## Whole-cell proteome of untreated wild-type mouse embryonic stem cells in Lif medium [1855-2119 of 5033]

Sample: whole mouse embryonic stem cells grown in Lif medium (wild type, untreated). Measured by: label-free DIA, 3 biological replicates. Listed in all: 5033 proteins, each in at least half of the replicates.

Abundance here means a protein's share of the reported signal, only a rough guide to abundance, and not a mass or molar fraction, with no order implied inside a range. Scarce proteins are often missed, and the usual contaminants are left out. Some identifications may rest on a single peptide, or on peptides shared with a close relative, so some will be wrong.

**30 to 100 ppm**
Symbol	Accession
Aaas	P58742
Abcb7	Q61102
Abcf3	Q8K268
Abcg2	Q7TMS5
Abr	Q5SSL4
Abracl	Q4KML4
Abt1	Q9QYL7
Acaa2	Q8BWT1
Acap2	Q6ZQK5
Acat1	Q8QZT1
Adh5	P28474
Adprs	Q8CG72
Aldh4a1	Q8CHT0
Anapc7	Q9WVM3
Ankhd1	E9PUR0
Anp32e	P97822
Apobec3	Q99J72
Apoe	P08226
Arhgap32	Q811P8
Arhgef1	Q61210
Arl6ip1	Q9JKW0
Arrb2	Q91YI4
Atg16l1	Q8C0J2
Atl2	Q6PA06
Bax	Q07813
Bptf	A2A654
Calu	O35887
Cand2	Q6ZQ73
Capns1	O88456
Carhsp1	Q9CR86
Cast	P51125
Ccdc86	Q9JJ89
Cd2ap	Q9JLQ0
Cdk7	Q03147
Cebpz	P53569
Chek2	Q9Z265
Cks2	P56390
Clasp1	Q80TV8
Clptm1l	Q8BXA5
Cog7	Q3UM29
Coil	Q5SU73
Cpne3	Q8BT60
Crlf3	Q9Z2L7
Crnkl1	P63154
Ctps2	P70303
Ctsz	Q9WUU7
Cul1	Q9WTX6
Cul3	Q9JLV5
Dcaf1	Q80TR8
Dctn1	O08788
Dhx29	Q6PGC1
Dhx33	Q80VY9
Dhx38	Q80X98
Dmtn	Q9WV69
Dnajc13	G3X922
Dnajc21	E9Q8D0
Dvl2	Q60838
Dynlrb1	P62627
Echs1	Q8BH95
Eci1	P42125
Eefsec	Q9JHW4
Eif1a	Q60872
Eif2d	Q61211
Eif2s3y	Q9Z0N2
Eif4enif1	Q9EST3
Ell	O08856
Eml2	Q7TNG5
Epha2	Q03145
Ephx2	P34914
Eps8	Q08509
Eral1	Q9CZU4
Erg28	Q9ERY9
Erp44	Q9D1Q6
Esd	Q9R0P3
Esf1	Q3V1V3
Esrrb	Q61539
Fam50a	Q9WV03
Ficd	Q8BIX9
Fkbp11	Q9D1M7
Fkbp8	O35465
Foxp2	D3Z2Q6
Fpgs	P48760
Fsaf1	Q8CIL4
Gatad2b	Q8VHR5
Gcat	O88986
Gins4	Q99LZ3
Glg1	Q61543
Gls	D3Z7P3
Gmfb	Q9CQI3
Gmppb	Q8BTZ7
Gstp1	P19157
Gtf2e1	Q9D0D5
Hacd2	Q9D3B1
Hectd1	Q69ZR2
Hnrnph2	P70333
Hook1	Q8BIL5
Htt	P42859
Iba57	Q8CAK1
Ift74	Q8BKE9
Igf2bp3	Q9CPN8
Inppl1	Q6P549
Ints1	Q6P4S8
Ist1	Q9CX00
Iws1	Q8C1D8
Lemd3	Q9WU40
Llgl2	Q3TJ91
LRWD1	Q8BUI3
Ltn1	Q6A009
M6pr	P24668
Marchf5	Q3KNM2
Max	P28574
Mb	P04247
Mbtd1	Q6P5G3
Mcam	Q8R2Y2
Mcrip1	Q3UGS4
Mettl18	Q9CZ09
Mfap1a/Mfap1b	C0HKD8
Mfge8	P21956
Mgst1	Q91VS7
Mix23	Q8R3Q6
Mob1b/Mob1a	Q8BPB0
Mri1	Q9CQT1
Mrpl15	Q9CPR5
Mrpl19	Q9D338
Mrpl28	Q9D1B9
Mrpl58	Q8R035
Mrps18b	Q99N84
Mrps2	Q924T2
Mrps28	Q9CY16
Mrps5	Q99N87
Mrps7	Q80X85
Mrps9	Q9D7N3
Mtch1	Q791T5
Mydgf	Q9CPT4
Myo1c	Q9WTI7
Naa30	Q8CES0
Nans	Q99J77
Ncbp3	Q8BZR9
Ndufa8	Q9DCJ5
Ndufaf2	Q59J78
Ndufv1	Q91YT0
Nelfa	Q8BG30
Nelfcd	Q922L6
Nmt2	O70311
Nol8	Q3UHX0
Nop53	Q8BK35
Nosip	Q9D6T0
Npas4	A0A494BA76
Nras	P08556
Nsdhl	Q9R1J0
Nudt21	Q9CQF3
Nufip1	Q9QXX8
Ogdhl	B2RXT3
Opa1	P58281
Orc4	O88708
Pald1	P70261
Parp2	O88554
Pcdhb14	Q6PB90
Pdcd4	Q61823
Peg10	Q7TN75
Pelo	Q80X73
Phf23	Q8BSN5
Pin1	Q9QUR7
Pitpna	P53810
Pkp1	P97350
Plod2	Q9R0B9
Pls1	Q3V0K9
Pms1	Q8K119
Pnn	O35691
Polr1e	Q8K202
Polr1g	Q76KJ5
Polr3b	P59470
Polr3e	Q9CZT4
Pot1	Q91WC1
Ppil3	Q9D6L8
Ppip5k2	Q6ZQB6
Ppm1f	Q8CGA0
Ppp4r1	Q8K2V1
Prdx5	P99029
Prmt3	Q922H1
Psmd8	Q9CX56
Psme3ip1	Q91WE2
Ptp4a2	O70274
Pycard	Q9EPB4
Pycr3	Q9DCC4
Rabggtb	P53612
Ranbp10	Q6VN19
Reep6	Q9JM62
Rexo4	Q6PAQ4
Rfc1	P35601
Rhot1	Q8BG51
Rnf2	Q9CQJ4
Rnf40	Q3U319
Rpap3	Q9D706
Rps19bp1	Q8C6B9
Rpusd2	Q149F1
Rrp1	P56183
Scamp4	Q9JKV5
Sec11a	Q9R0P6
Sec24a	Q3U2P1
Sec63	Q8VHE0
Sfn	O70456
Skic8	Q9ERF3
Slc12a2	P55012
Slc12a7	Q9WVL3
Slc6a6	O35316
Smarcad1	Q04692
Smarcd1	Q61466
Snf8	Q9CZ28
Spag9	Q58A65
Spc24	Q9D083
Spcs2	Q9CYN2
Spen	Q62504
Spin1	Q61142
Spry4	Q9WTP2
Spryd4	Q91WK1
Srfbp1	Q9CZ91
Srp14	P16254
Srpk2	O54781
Srsf5	O35326
Ssu72	Q9CY97
Stat1	P42225
Stau1	Q9Z108
Strbp	Q91WM1
Stt3a	P46978
Stt3b	Q3TDQ1
Stx5	Q8K1E0
Sumf2	Q8BPG6
Swap70	Q6A028
Tango6	Q8C3S2
Tgm2	P21981
Thumpd1	Q99J36
Tm9sf3	Q9ET30
Tmed9	Q99KF1
Tmod3	Q9JHJ0
Tns3	Q5SSZ5
Top2b	Q64511
Tra2a	Q6PFR5
Tra2b	P62996
Trim33	Q99PP7
Ttc1	Q91Z38
Twf2	Q9Z0P5
Txndc5	Q91W90
Uap1l1	Q3TW96
Ube2o	Q6ZPJ3
Ube2q2	Q8K2Z8
Ube2s	Q921J4
Ubl7	Q91W67
Ubxn7	Q6P5G6
Unc119b	Q8C4B4
Unc45a	Q99KD5
Unk	Q8BL48
Utp15	Q8C7V3
Utp25	Q8BTT6
Vps36	Q91XD6
Vps4b	P46467
Wdr26	Q8C6G8
Xpo4	Q9ESJ0
Yap1	P46938
Zbtb9	Q8CDC7
Zc3h4	Q6ZPZ3
Znf622	Q91VY9
Znhit2	Q9QY66
Zpr1	Q62384
Zranb2	Q9R020